PDE2 (3',5'-cyclic-nucleotide phosphodiesterase 2), Saccharomyces cerevisiae [P06776]

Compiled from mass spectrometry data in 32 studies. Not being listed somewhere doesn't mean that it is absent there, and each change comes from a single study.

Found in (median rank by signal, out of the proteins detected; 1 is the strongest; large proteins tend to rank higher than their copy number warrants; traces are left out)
- meiotic cells: #1600 of 2600 (1 study)
- cultured cells: #2000 of 3600 (29 studies, middle half 1800 to 2500)

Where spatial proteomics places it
- nucleus: yeast cells

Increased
- 42 °C for 60 min vs 25 °C, Hsf1-depleted Msn2/4-deleted cells [Saccharomyces cerevisiae cells]: 1.9-fold (n=3)
- 30 min recovery vs YPE growth, wild type [Saccharomyces cerevisiae cells]: 1.7-fold (n=3)
- 2 h recovery vs YPE growth, wild type [Saccharomyces cerevisiae cells]: 1.9-fold (n=3)